== ILL1 (IAA-amino acid hydrolase ILR1-like 1), Arabidopsis thaliana ==

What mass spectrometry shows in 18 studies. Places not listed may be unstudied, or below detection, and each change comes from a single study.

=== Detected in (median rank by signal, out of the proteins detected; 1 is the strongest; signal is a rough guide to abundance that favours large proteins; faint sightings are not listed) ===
root [#1900 of 7800 (2 studies, 1800 to 2000)]
cell suspension culture [#2300 of 4800 (1 study)]
leaf [#2100 of 3100 (2 studies, 1900 to 2200)]
whole plant [#3700 of 8500 (2 studies, 3000 to 4400)]
seed [#3700 of 7800 (1 study)]
seedling [#3400 of 5800 (7 studies, 2800 to 4200)]

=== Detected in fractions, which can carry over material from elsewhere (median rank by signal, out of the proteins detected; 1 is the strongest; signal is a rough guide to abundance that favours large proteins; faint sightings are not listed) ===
cell suspension culture, soluble fraction [#1400 of 6000 (1 study)]

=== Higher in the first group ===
24 h white light vs 0 h (etiolated) [whole seedlings of Arabidopsis thaliana Col-0 grown 3 days in the dark]: 1.9× (n=3)
nitrogen starvation vs control with nitrogen [Arabidopsis thaliana Col-0 plants]: 2.8× (n=4)
nitrogen starvation vs control with nitrogen, in atg5 knockout [Arabidopsis thaliana plants]: 1.9× (n=4)
nitrogen starvation vs control with nitrogen, in atg7 knockout [Arabidopsis thaliana plants]: 3× (n=4)
nitrogen starvation vs control with nitrogen, in atg8 nine-gene mutant [Arabidopsis thaliana plants]: 2.3× (n=4)

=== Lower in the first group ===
phosphate vs phosphate-starved [Arabidopsis thaliana suspension cell cultures]: 1.6× (n=4)
pNHP1 line vs wild type [leaves of 28-day-old Arabidopsis thaliana plants]: 1.6× (n=3)
pNHP2 line vs wild type [leaves of 28-day-old Arabidopsis thaliana plants]: 1.5× (n=3)